**Daphnia magna APZ42_020317 (EF-hand domain-containing protein)**

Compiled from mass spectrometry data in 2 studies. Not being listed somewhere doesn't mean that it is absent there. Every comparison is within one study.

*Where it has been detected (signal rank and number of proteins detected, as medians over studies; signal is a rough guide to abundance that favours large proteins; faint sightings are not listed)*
* gut	no. 500 of 5000 (1 study)
* whole organism	no. 1200 of 2300 (1 study)
* whole body	no. 2000 of 4400 (1 study)